## Neurospora crassa NCU00680 (2-methylcitrate dehydratase)

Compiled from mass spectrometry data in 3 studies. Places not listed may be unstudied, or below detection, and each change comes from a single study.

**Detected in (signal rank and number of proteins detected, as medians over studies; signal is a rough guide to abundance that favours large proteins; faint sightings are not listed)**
conidia  #130 of 3600 (1 study)
mycelium  #150 of 3600 (1 study)
cultured cells  #250 of 3200 (2 studies, 210 to 280)